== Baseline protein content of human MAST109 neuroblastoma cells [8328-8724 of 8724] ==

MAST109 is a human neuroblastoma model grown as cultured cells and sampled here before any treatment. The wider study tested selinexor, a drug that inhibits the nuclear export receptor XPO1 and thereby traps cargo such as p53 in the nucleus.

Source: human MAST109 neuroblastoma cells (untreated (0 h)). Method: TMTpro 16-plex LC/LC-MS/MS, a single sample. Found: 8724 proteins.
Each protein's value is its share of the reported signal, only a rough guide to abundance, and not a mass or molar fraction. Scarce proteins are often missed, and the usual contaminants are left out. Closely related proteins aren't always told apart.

8328. BET1, BET1 homolog	2.2 ppm
8329. PLCL2, Inactive phospholipase C-like protein 2	2.2 ppm
8330. C1orf43, Protein C1orf43	2.2 ppm
8331. RRN3, RNA polymerase I-specific transcription initiation factor RRN3	2.2 ppm
8332. NOTCH1, Neurogenic locus notch homolog protein 1	2.2 ppm
8333. CASP6, Caspase-6	2.2 ppm
8334. CENPX, Centromere protein X	2.2 ppm
8335. C6orf47, Uncharacterized protein C6orf47	2.2 ppm
8336. WWC1, Protein KIBRA	2.2 ppm
8337. BLVRB, Flavin reductase (NADPH)	2.2 ppm
8338. TAF1A, TATA box-binding protein-associated factor RNA polymerase I subunit A	2.2 ppm
8339. ABCC5, ATP-binding cassette sub-family C member 5	2.2 ppm
8340. GLI4, Zinc finger protein GLI4	2.2 ppm
8341. IDS, Iduronate 2-sulfatase	2.2 ppm
8342. TSR3, 18S rRNA aminocarboxypropyltransferase	2.2 ppm
8343. MACIR, Macrophage immunometabolism regulator	2.2 ppm
8344. H7C417, Mitochondrial 18 kDa protein	2.2 ppm
8345. ZNF142, Zinc finger protein 142	2.2 ppm
8346. DKFZp686L16252, Fanconi anemia group F protein	2.2 ppm
8347. TPRN, Taperin	2.2 ppm
8348. GCSH, Glycine cleavage system H protein, mitochondrial	2.1 ppm
8349. MDM2, E3 ubiquitin-protein ligase Mdm2	2.1 ppm
8350. PNMA3, Paraneoplastic antigen Ma3	2.1 ppm
8351. PCTP, Phosphatidylcholine transfer protein	2.1 ppm
8352. FBXL4, F-box/LRR-repeat protein 4	2.1 ppm
8353. CARMIL3, Capping protein, Arp2/3 and myosin-I linker protein 3	2.1 ppm
8354. TMEM115, Transmembrane protein 115	2.1 ppm
8355. ENTPD6, Ectonucleoside triphosphate diphosphohydrolase 6	2.1 ppm
8356. CADM4, Cell adhesion molecule 4	2.1 ppm
8357. ZNF483, Zinc finger protein 483	2.1 ppm
8358. ERN1, Serine/threonine-protein kinase/endoribonuclease IRE1	2.1 ppm
8359. GXYLT1, Glucoside xylosyltransferase 1	2.1 ppm
8360. UNC13D, Protein unc-13 homolog D	2.1 ppm
8361. SPIN3, Spindlin-3	2.1 ppm
8362. SREBF1, Sterol regulatory element-binding protein 1	2.1 ppm
8363. XKR7, XK-related protein 7	2.1 ppm
8364. ANPEP, Aminopeptidase N	2.1 ppm
8365. XIRP2, Xin actin-binding repeat-containing protein 2	2.1 ppm
8366. GPS2, G protein pathway suppressor 2	2.1 ppm
8367. DKFZp761O1618, Uncharacterized protein DKFZp761O1618	2.1 ppm
8368. MLF1, Myeloid leukemia factor 1	2.1 ppm
8369. PDE4C, 3',5'-cyclic-AMP phosphodiesterase 4C	2.1 ppm
8370. ZNRD2, Protein ZNRD2	2.1 ppm
8371. COMMD1, COMM domain-containing protein 1	2.1 ppm
8372. PCDHA8, Protocadherin alpha-8	2.1 ppm
8373. TRADD, Tumor necrosis factor receptor type 1-associated DEATH domain protein	2.1 ppm
8374. NIPSNAP3A, Protein NipSnap homolog 3A	2.1 ppm
8375. STOX2, Storkhead-box protein 2	2.1 ppm
8376. SPARC, SPARC	2.1 ppm
8377. YIF1A, Protein YIF1A	2.1 ppm
8378. RUNX1T1, Protein CBFA2T1	2.1 ppm
8379. OVCA2, Esterase OVCA2	2.1 ppm
8380. P4HTM, Transmembrane prolyl 4-hydroxylase	2.1 ppm
8381. MGAT1, Alpha-1,3-mannosyl-glycoprotein 2-beta-N-acetylglucosaminyltransferase	2.1 ppm
8382. VPS26C, Vacuolar protein sorting-associated protein 26C	2 ppm
8383. SGCB, Beta-sarcoglycan	2 ppm
8384. CPTP, Ceramide-1-phosphate transfer protein	2 ppm
8385. CEP95, Centrosomal protein of 95 kDa	2 ppm
8386. CALB1, Calbindin	2 ppm
8387. STARD10, START domain-containing protein 10	2 ppm
8388. SEMA4G, Semaphorin-4G	2 ppm
8389. PSMG4, Proteasome assembly chaperone 4	2 ppm
8390. VMA12, Vacuolar ATPase assembly protein VMA12	2 ppm
8391. AFF1, AF4/FMR2 family member 1	2 ppm
8392. SLC39A14, Metal cation symporter ZIP14	2 ppm
8393. PTPRO, Receptor-type tyrosine-protein phosphatase O	2 ppm
8394. ZBTB3, Zinc finger and BTB domain-containing protein 3	2 ppm
8395. POLR3G, DNA-directed RNA polymerase III subunit RPC7	2 ppm
8396. SLC7A14, Solute carrier family 7 member 14	2 ppm
8397. PPTC7, Protein phosphatase PTC7 homolog	2 ppm
8398. GORASP1, Golgi reassembly-stacking protein 1	2 ppm
8399. EME1, Structure-specific endonuclease subunit EME1	2 ppm
8400. CDYL, Chromodomain Y-like protein	2 ppm
8401. NMT2, Glycylpeptide N-tetradecanoyltransferase 2	2 ppm
8402. ZBTB9, Zinc finger and BTB domain-containing protein 9	2 ppm
8403. YOD1, Ubiquitin thioesterase OTU1	2 ppm
8404. BACH1, Transcription regulator protein BACH1	2 ppm
8405. ASCL1, Achaete-scute homolog 1	2 ppm
8406. WWOX, WW domain-containing oxidoreductase	2 ppm
8407. TSNARE1, t-SNARE domain-containing protein 1	2 ppm
8408. FBXL15, F-box/LRR-repeat protein 15	2 ppm
8409. KLHL12, Kelch-like protein 12	2 ppm
8410. DIPK1A, Divergent protein kinase domain 1A	2 ppm
8411. ELFN1, Protein ELFN1	2 ppm
8412. STIL, SCL-interrupting locus protein	2 ppm
8413. NPHP4, Nephrocystin-4	2 ppm
8414. ADPRHL1, [Protein ADP-ribosylarginine] hydrolase-like protein 1	1.9 ppm
8415. WLS, Protein wntless homolog	1.9 ppm
8416. AMOT, Angiomotin	1.9 ppm
8417. LMO3, LIM domain only protein 3	1.9 ppm
8418. SEMA6D, Semaphorin-6D	1.9 ppm
8419. TMCO6, Transmembrane and coiled-coil domain-containing protein 6	1.9 ppm
8420. NLRX1, NLR family member X1	1.9 ppm
8421. SSH1, Protein phosphatase Slingshot homolog 1	1.9 ppm
8422. CDC25B, M-phase inducer phosphatase 2	1.9 ppm
8423. GBP4, Guanylate-binding protein 4	1.9 ppm
8424. POLK, DNA polymerase kappa	1.9 ppm
8425. VAX2, Ventral anterior homeobox 2	1.9 ppm
8426. TRIT1, tRNA dimethylallyltransferase	1.9 ppm
8427. ADIPOR1, Adiponectin receptor protein 1	1.9 ppm
8428. PSD, PH and SEC7 domain-containing protein 1	1.9 ppm
8429. ZBTB26, Zinc finger and BTB domain-containing protein 26	1.9 ppm
8430. UBP1, Upstream-binding protein 1	1.9 ppm
8431. FZR1, Fizzy-related protein homolog	1.9 ppm
8432. CCDC69, Coiled-coil domain-containing protein 69	1.9 ppm
8433. LRRC14, Leucine-rich repeat-containing protein 14	1.9 ppm
8434. CNKSR3, Connector enhancer of kinase suppressor of ras 3	1.8 ppm
8435. GPATCH2, G patch domain-containing protein 2	1.8 ppm
8436. TTC9C, Tetratricopeptide repeat protein 9C	1.8 ppm
8437. ENTR1, Endosome-associated-trafficking regulator 1	1.8 ppm
8438. MYLK, Myosin light chain kinase, smooth muscle	1.8 ppm
8439. GPSM2, G-protein-signaling modulator 2	1.8 ppm
8440. PTRH1, Peptidyl-tRNA hydrolase	1.8 ppm
8441. ZNF335, Zinc finger protein 335	1.8 ppm
8442. PCDHGA7, Protocadherin gamma-A7	1.8 ppm
8443. ZNF814, Zinc finger protein 814	1.8 ppm
8444. L1RE1, LINE-1 retrotransposable element ORF1 protein	1.8 ppm
8445. DNAH8, Dynein axonemal heavy chain 8	1.8 ppm
8446. B7Z664, cDNA FLJ59171, highly similar to Ran-binding protein 3	1.8 ppm
8447. ZNF324, Zinc finger protein 324A	1.8 ppm
8448. B4DUE0, Tetratricopeptide repeat protein 38	1.8 ppm
8449. PHETA1, Sesquipedalian-1	1.8 ppm
8450. NDRG2, Protein NDRG2	1.8 ppm
8451. ASTN1, Astrotactin-1	1.8 ppm
8452. TESC, Calcineurin B homologous protein 3	1.8 ppm
8453. ZCCHC9, Zinc finger CCHC domain-containing protein 9	1.8 ppm
8454. FBXW11, F-box/WD repeat-containing protein 11	1.8 ppm
8455. JPH3, Junctophilin-3	1.8 ppm
8456. ELOVL5, Elongation of very long chain fatty acids protein	1.8 ppm
8457. PAIP2B, Polyadenylate-binding protein-interacting protein 2B	1.8 ppm
8458. LYST, Lysosomal-trafficking regulator	1.8 ppm
8459. ZC3H10, Zinc finger CCCH domain-containing protein 10	1.8 ppm
8460. TPRKB, EKC/KEOPS complex subunit TPRKB	1.7 ppm
8461. RNF8, E3 ubiquitin-protein ligase RNF8	1.7 ppm
8462. ETV3, ETS translocation variant 3	1.7 ppm
8463. SUGCT, Succinyl-CoA:glutarate CoA-transferase	1.7 ppm
8464. MIIP, Migration and invasion-inhibitory protein	1.7 ppm
8465. APH1A, Gamma-secretase subunit APH-1A	1.7 ppm
8466. YBEY, Endoribonuclease YbeY	1.7 ppm
8467. KLF3, Krueppel-like factor 3	1.7 ppm
8468. ASXL3, Putative Polycomb group protein ASXL3	1.7 ppm
8469. FLJ00110, FLJ00110 protein	1.7 ppm
8470. MFSD5, Molybdate-anion transporter	1.7 ppm
8471. ENC1, Ectoderm-neural cortex protein 1	1.7 ppm
8472. ZNF711, Zinc finger protein 711	1.7 ppm
8473. CDC6, Cell division control protein 6 homolog	1.7 ppm
8474. NSUN3, tRNA (cytosine(34)-C(5))-methyltransferase, mitochondrial	1.7 ppm
8475. RRAS, Ras-related protein R-Ras	1.7 ppm
8476. ING3, Inhibitor of growth protein 3	1.7 ppm
8477. BGN, Biglycan	1.7 ppm
8478. TNFAIP8L1, Tumor necrosis factor alpha-induced protein 8-like protein 1	1.7 ppm
8479. B3KR18, cDNA FLJ33480 fis, clone BRAMY2002799, highly similar to Homo sapiens HECT, C2 and WW domain containing E3 ubiquitin protein ligase 1 (HECW1), mRNA	1.7 ppm
8480. ZNF174, Zinc finger protein 174	1.7 ppm
8481. PLEKHA2, Pleckstrin homology domain-containing family A member 2	1.7 ppm
8482. KIAA0930, Uncharacterized protein KIAA0930	1.7 ppm
8483. LMAN2L, VIP36-like protein	1.7 ppm
8484. COL6A2, Collagen alpha-2(VI) chain	1.7 ppm
8485. GABRA2, Gamma-aminobutyric acid receptor subunit alpha-2	1.7 ppm
8486. CAPN15, Calpain-15	1.7 ppm
8487. FANCE, Fanconi anemia group E protein	1.7 ppm
8488. PCDHGB1, Protocadherin gamma-B1	1.7 ppm
8489. NPEPL1, Probable aminopeptidase NPEPL1	1.7 ppm
8490. AP1G2, AP-1 complex subunit gamma-like 2	1.6 ppm
8491. KIT, Mast/stem cell growth factor receptor Kit	1.6 ppm
8492. DUSP7, Dual specificity protein phosphatase 7	1.6 ppm
8493. ZER1, Protein zer-1 homolog	1.6 ppm
8494. YAF2, YY1-associated factor 2	1.6 ppm
8495. CSPG4, Chondroitin sulfate proteoglycan 4	1.6 ppm
8496. F10, Coagulation factor X	1.6 ppm
8497. SNX19, Sorting nexin-19	1.6 ppm
8498. JADE2, E3 ubiquitin-protein ligase Jade-2	1.6 ppm
8499. SOAT1, Sterol O-acyltransferase 1	1.6 ppm
8500. SPICE1, Spindle and centriole-associated protein 1	1.6 ppm
8501. MAP3K12, Mitogen-activated protein kinase kinase kinase 12	1.6 ppm
8502. GARRE1, Granule associated Rac and RHOG effector protein 1	1.6 ppm
8503. MCUB, Calcium uniporter regulatory subunit MCUb, mitochondrial	1.6 ppm
8504. PCDHGB6, Protocadherin gamma-B6	1.6 ppm
8505. PRKD3, Serine/threonine-protein kinase D3	1.6 ppm
8506. ZMYM5, Zinc finger MYM-type protein 5	1.6 ppm
8507. AREL1, Apoptosis-resistant E3 ubiquitin protein ligase 1	1.6 ppm
8508. ERGIC2, Endoplasmic reticulum-Golgi intermediate compartment protein 2	1.6 ppm
8509. CNN2, Calponin-2	1.6 ppm
8510. L3MBTL4, Lethal(3)malignant brain tumor-like protein 4	1.6 ppm
8511. FBXO9, F-box only protein 9	1.6 ppm
8512. CTTNBP2, Cortactin-binding protein 2	1.6 ppm
8513. SAMD4A, Protein Smaug homolog 1	1.6 ppm
8514. ZNF273, Zinc finger protein 273	1.6 ppm
8515. PTOV1, Prostate tumor-overexpressed gene 1 protein	1.6 ppm
8516. RAB32, Ras-related protein Rab-32	1.6 ppm
8517. PNPLA4, Patatin-like phospholipase domain-containing protein 4	1.6 ppm
8518. ROR1, Inactive tyrosine-protein kinase transmembrane receptor ROR1	1.6 ppm
8519. NYAP2, Neuronal tyrosine-phosphorylated phosphoinositide-3-kinase adapter 2	1.5 ppm
8520. SFMBT1, Scm-like with four MBT domains protein 1	1.5 ppm
8521. ZNF773, Zinc finger protein 773	1.5 ppm
8522. ZDHHC6, Palmitoyltransferase ZDHHC6	1.5 ppm
8523. TIMM17A, Mitochondrial import inner membrane translocase subunit Tim17-A	1.5 ppm
8524. TMEM59, Transmembrane protein 59	1.5 ppm
8525. TTPAL, Alpha-tocopherol transfer protein-like	1.5 ppm
8526. RANGRF, Ran guanine nucleotide release factor	1.5 ppm
8527. ZBTB2, Zinc finger and BTB domain-containing protein 2	1.5 ppm
8528. C3, Complement C3	1.5 ppm
8529. OPLAH, 5-oxoprolinase	1.5 ppm
8530. SLC20A2, Sodium-dependent phosphate transporter 2	1.5 ppm
8531. VRK3, Serine/threonine-protein kinase VRK3	1.5 ppm
8532. PCP4, Calmodulin regulator protein PCP4	1.5 ppm
8533. MFSD9, Major facilitator superfamily domain-containing protein 9	1.5 ppm
8534. MRGBP, MRG/MORF4L-binding protein	1.5 ppm
8535. ASTE1, Single-strand DNA endonuclease ASTE1	1.5 ppm
8536. ANXA3, Annexin A3	1.5 ppm
8537. BTBD8, BTB/POZ domain-containing protein 8	1.5 ppm
8538. GPBP1L1, Vasculin-like protein 1	1.5 ppm
8539. CNKSR3_154831451_623aa	1.5 ppm
8540. ZNF660, Zinc finger protein 660	1.5 ppm
8541. PCDHGA12, Protocadherin gamma-A12	1.5 ppm
8542. FOXP4, Forkhead box protein P4	1.4 ppm
8543. CEP89, Centrosomal protein of 89 kDa	1.4 ppm
8544. KAT2B, Histone acetyltransferase KAT2B	1.4 ppm
8545. ZNF521, Zinc finger protein 521	1.4 ppm
8546. OSBP2, Oxysterol-binding protein 2	1.4 ppm
8547. SHC2, SHC-transforming protein 2	1.4 ppm
8548. RAB29, Ras-related protein Rab-7L1	1.4 ppm
8549. PTS, 6-pyruvoyl tetrahydrobiopterin synthase	1.4 ppm
8550. LETMD1, LETM1 domain-containing protein 1	1.4 ppm
8551. TGFB2, Transforming growth factor beta-2 proprotein	1.4 ppm
8552. KLF13, Krueppel-like factor 13	1.4 ppm
8553. NAT8L, N-acetylaspartate synthetase	1.4 ppm
8554. ZNF236, Zinc finger protein 236	1.4 ppm
8555. ZNF697, Zinc finger protein 697	1.4 ppm
8556. LRP12, Low-density lipoprotein receptor-related protein 12	1.4 ppm
8557. NOL3, Nucleolar protein 3	1.4 ppm
8558. IRF6, Interferon regulatory factor 6	1.4 ppm
8559. uc001skk.3, Homo sapiens nucleic acid binding protein 2 (NABP2), mRNA.	1.4 ppm
8560. HOXD4, Homeobox protein Hox-D4	1.4 ppm
8561. PUS10, tRNA pseudouridine synthase Pus10	1.4 ppm
8562. MARCHF6, E3 ubiquitin-protein ligase MARCHF6	1.4 ppm
8563. NETO2, Neuropilin and tolloid-like protein 2	1.4 ppm
8564. DNAAF9, Dynein axonemal assembly factor 9	1.3 ppm
8565. SCARF2, Scavenger receptor class F member 2	1.3 ppm
8566. DNAJC25, DnaJ homolog subfamily C member 25	1.3 ppm
8567. CBP, CBP/MOZ protein	1.3 ppm
8568. TCEAL8, Transcription elongation factor A protein-like 8	1.3 ppm
8569. SLC8A3, Sodium/calcium exchanger 3	1.3 ppm
8570. TLX3, T-cell leukemia homeobox protein 3	1.3 ppm
8571. NUS1, Dehydrodolichyl diphosphate synthase complex subunit NUS1	1.3 ppm
8572. FMN1, Formin-1	1.3 ppm
8573. SFR1, Swi5-dependent recombination DNA repair protein 1 homolog	1.3 ppm
8574. HS6ST3, Heparan-sulfate 6-O-sulfotransferase 3	1.3 ppm
8575. GABRB1, Gamma-aminobutyric acid receptor subunit beta-1	1.3 ppm
8576. PMS2CL, Protein PMS2CL	1.3 ppm
8577. ZCCHC14, Zinc finger CCHC domain-containing protein 14	1.3 ppm
8578. ZFYVE21, Zinc finger FYVE domain-containing protein 21	1.3 ppm
8579. ZBTB44, Zinc finger and BTB domain-containing protein 44	1.3 ppm
8580. RNF167, E3 ubiquitin-protein ligase RNF167	1.3 ppm
8581. SSBP4, Single-stranded DNA-binding protein 4	1.3 ppm
8582. B4E0U5, cDNA FLJ56707, highly similar to Serine/threonine-protein kinase VRK3	1.3 ppm
8583. BCL2L2, Bcl-2-like protein 2	1.3 ppm
8584. PEX12, Peroxisome assembly protein 12	1.3 ppm
8585. SNX13, Sorting nexin-13	1.3 ppm
8586. ZNF605, Zinc finger protein 605	1.3 ppm
8587. SLC1A2, Amino acid transporter	1.3 ppm
8588. ZNF713, Zinc finger protein 713	1.3 ppm
8589. DKFZp451A177, Zinc finger protein 106	1.3 ppm
8590. GAS6, Growth arrest-specific protein 6	1.3 ppm
8591. B4GALT4, Beta-1,4-galactosyltransferase 4	1.3 ppm
8592. TREX1, Three-prime repair exonuclease 1	1.3 ppm
8593. CACUL1, CDK2-associated and cullin domain-containing protein 1	1.2 ppm
8594. UTRN, Utrophin	1.2 ppm
8595. PCDH11X, Protocadherin-11 X-linked	1.2 ppm
8596. ITGB1BP1, Integrin beta-1-binding protein 1	1.2 ppm
8597. ITPKC, Inositol-trisphosphate 3-kinase C	1.2 ppm
8598. STEAP3, Metalloreductase STEAP3	1.2 ppm
8599. ZBTB43, Zinc finger and BTB domain-containing protein 43	1.2 ppm
8600. RECK, Reversion-inducing cysteine-rich protein with Kazal motifs	1.2 ppm
8601. CHRNB2, Neuronal acetylcholine receptor subunit beta-2	1.2 ppm
8602. OLFM1, Noelin	1.2 ppm
8603. HPS6, BLOC-2 complex member HPS6	1.2 ppm
8604. ZNF597, Zinc finger protein 597	1.2 ppm
8605. NHSL3, NHS-like protein 3	1.2 ppm
8606. PEX13, Peroxisomal membrane protein PEX13	1.2 ppm
8607. CRISPLD1, Cysteine-rich secretory protein LCCL domain-containing 1	1.2 ppm
8608. KCNQ2, Potassium voltage-gated channel subfamily KQT member 2	1.2 ppm
8609. UBAP1, Ubiquitin-associated protein 1	1.2 ppm
8610. NECAP2, Adaptin ear-binding coat-associated protein 2	1.2 ppm
8611. WWC3, Protein WWC3	1.2 ppm
8612. NQO1, NAD(P)H dehydrogenase [quinone] 1	1.2 ppm
8613. EFNA5, Ephrin-A5	1.2 ppm
8614. TSHZ2, Teashirt homolog 2	1.2 ppm
8615. MAML2, Mastermind-like protein 2	1.2 ppm
8616. SYNGR3, Synaptogyrin-3	1.1 ppm
8617. MRPL54, Large ribosomal subunit protein mL54	1.1 ppm
8618. GAREM1, GRB2-associated and regulator of MAPK protein 1	1.1 ppm
8619. TDRP, Testis development-related protein	1.1 ppm
8620. TOPORS, E3 ubiquitin-protein ligase Topors	1.1 ppm
8621. NADSYN1, Glutamine-dependent NAD(+) synthetase	1.1 ppm
8622. MARCHF5, E3 ubiquitin-protein ligase MARCHF5	1.1 ppm
8623. ZNF74, Zinc finger protein 74	1.1 ppm
8624. PAG1, Phosphoprotein associated with glycosphingolipid-enriched microdomains 1	1.1 ppm
8625. TNK2, Activated CDC42 kinase 1	1.1 ppm
8626. C4A, Complement C4-A	1.1 ppm
8627. SLC15A4, Solute carrier family 15 member 4	1.1 ppm
8628. RNF111, E3 ubiquitin-protein ligase Arkadia	1.1 ppm
8629. PCMTD1, Protein-L-isoaspartate O-methyltransferase domain-containing protein 1	1.1 ppm
8630. PRX, Periaxin	1.1 ppm
8631. ETNK2, Ethanolamine kinase 2	1.1 ppm
8632. PLXND1, Plexin-D1	1.1 ppm
8633. YAP1, Transcriptional coactivator YAP1	1.1 ppm
8634. DIPK2A, Divergent protein kinase domain 2A	1.1 ppm
8635. SLCO3A1, Solute carrier organic anion transporter family member 3A1	1.1 ppm
8636. NOCT_139936976_484aa	1.1 ppm
8637. PRKD1, Serine/threonine-protein kinase D1	1.1 ppm
8638. DOCK9, Dedicator of cytokinesis protein 9	1.1 ppm
8639. TMEM260, Protein O-mannosyl-transferase TMEM260	1.1 ppm
8640. PLD5, Inactive phospholipase D5	1.1 ppm
8641. TRAF3, TNF receptor-associated factor 3	1.1 ppm
8642. DEDD, Death effector domain-containing protein	1.1 ppm
8643. COQ4, Ubiquinone biosynthesis protein COQ4 homolog, mitochondrial	1.1 ppm
8644. PLPP7, Inactive phospholipid phosphatase 7	1.1 ppm
8645. ATP7B, P-type Cu(+) transporter	1.1 ppm
8646. NEK6, Serine/threonine-protein kinase Nek6	1.1 ppm
8647. PKIA, cAMP-dependent protein kinase inhibitor alpha	1.1 ppm
8648. RFX2, DNA-binding protein RFX2	1 ppm
8649. HROB, Homologous recombination OB-fold protein	1 ppm
8650. CCDC136, Coiled-coil domain-containing protein 136	1 ppm
8651. FGFR1, Fibroblast growth factor receptor 1	1 ppm
8652. LPCAT4, Lysophospholipid acyltransferase LPCAT4	1 ppm
8653. HOXD13, Homeobox protein Hox-D13	1 ppm
8654. MPZL1, Myelin protein zero-like protein 1	1 ppm
8655. CCDC184, Coiled-coil domain-containing protein 184	1 ppm
8656. SH3D19, SH3 domain-containing protein 19	1 ppm
8657. ALKBH3, Alpha-ketoglutarate-dependent dioxygenase alkB homolog 3	1 ppm
8658. TCEANC2, Transcription elongation factor A N-terminal and central domain-containing protein 2	1 ppm
8659. FJX1, Four-jointed box protein 1	1 ppm
8660. MYC, Myc proto-oncogene protein	1 ppm
8661. TTC31, Tetratricopeptide repeat protein 31	0.99 ppm
8662. RPP21, Ribonuclease P protein subunit p21	0.98 ppm
8663. ACVR2B, Activin receptor type-2B	0.98 ppm
8664. RAB31, Ras-related protein Rab-31	0.98 ppm
8665. THBS3, Thrombospondin-3	0.97 ppm
8666. BACH2, Transcription regulator protein BACH2	0.97 ppm
8667. ELF1, ETS-related transcription factor Elf-1	0.96 ppm
8668. THAP4, Peroxynitrite isomerase THAP4	0.96 ppm
8669. SOX12, Transcription factor SOX-12	0.95 ppm
8670. UBXN8, UBX domain-containing protein 8	0.95 ppm
8671. DEF8, Differentially expressed in FDCP 8 homolog	0.95 ppm
8672. RENBP, N-acylglucosamine 2-epimerase	0.95 ppm
8673. O75271, R31237_1	0.94 ppm
8674. LBH, Protein LBH	0.94 ppm
8675. SMIM13, Small integral membrane protein 13	0.93 ppm
8676. LRP4, Low-density lipoprotein receptor-related protein 4	0.92 ppm
8677. FAAH, Fatty-acid amide hydrolase 1	0.92 ppm
8678. LHPP, Phospholysine phosphohistidine inorganic pyrophosphate phosphatase	0.91 ppm
8679. UBE2J2, Ubiquitin-conjugating enzyme E2 J2	0.9 ppm
8680. HECA, Headcase protein homolog	0.9 ppm
8681. ARHGAP28, Rho GTPase-activating protein 28	0.89 ppm
8682. FAM76A, Protein FAM76A	0.89 ppm
8683. ERVK3-1, Endogenous retrovirus group K3 member 1	0.89 ppm
8684. CDH4, Cadherin-4	0.88 ppm
8685. FBLIM1, Filamin-binding LIM protein 1	0.88 ppm
8686. SLC4A10, Sodium-driven chloride bicarbonate exchanger	0.87 ppm
8687. SLC35F2, Solute carrier family 35 member F2	0.87 ppm
8688. DPY19L3, Protein C-mannosyl-transferase DPY19L3	0.87 ppm
8689. FBXO46, F-box only protein 46	0.86 ppm
8690. ZNF414, Zinc finger protein 414	0.86 ppm
8691. TSHZ1, Teashirt homolog 1	0.86 ppm
8692. FBXL3, F-box/LRR-repeat protein 3	0.85 ppm
8693. STK33, Serine/threonine-protein kinase 33	0.85 ppm
8694. TMEM268, Transmembrane protein 268	0.84 ppm
8695. RFLNB, Refilin-B	0.82 ppm
8696. LGALSL, Galectin-related protein	0.81 ppm
8697. KDM4D, Lysine-specific demethylase 4D	0.81 ppm
8698. RNF41, E3 ubiquitin-protein ligase NRDP1	0.79 ppm
8699. HMGXB3, HMG domain-containing protein 3	0.79 ppm
8700. CYP7B1, Cytochrome P450 7B1	0.79 ppm
8701. ITGA8, Integrin alpha-8	0.79 ppm
8702. EEIG2, EEIG family member 2	0.78 ppm
8703. TMTC1, Protein O-mannosyl-transferase TMTC1	0.77 ppm
8704. CAGH3, CAGH3	0.75 ppm
8705. MYPOP, Myb-related transcription factor, partner of profilin	0.73 ppm
8706. SPRY2, Protein sprouty homolog 2	0.72 ppm
8707. FAT4, Protocadherin Fat 4	0.71 ppm
8708. SGSM2, Small G protein signaling modulator 2	0.71 ppm
8709. RNF157, E3 ubiquitin ligase RNF157	0.7 ppm
8710. WRAP73, WD repeat-containing protein WRAP73	0.69 ppm
8711. COL4A1, Collagen alpha-1(IV) chain	0.69 ppm
8712. EP400P1, Putative EP400-like protein	0.67 ppm
8713. CCNQ, Cyclin-Q	0.65 ppm
8714. CAPN6, Calpain-6	0.62 ppm
8715. C14orf93, Uncharacterized protein C14orf93	0.61 ppm
8716. LRIG2, Leucine-rich repeats and immunoglobulin-like domains protein 2	0.6 ppm
8717. PTTG2, Securin-2	0.6 ppm
8718. CES2, Cocaine esterase	0.58 ppm
8719. PPRC1, Peroxisome proliferator-activated receptor gamma coactivator-related protein 1	0.57 ppm
8720. RGP1, RAB6A-GEF complex partner protein 2	0.52 ppm
8721. C1GALT1C1, C1GALT1-specific chaperone 1	0.52 ppm
8722. ADSS1, Adenylosuccinate synthetase isozyme 1	0.51 ppm
8723. LUM, Lumican	0.48 ppm
8724. PYGO2, Pygopus homolog 2	0.39 ppm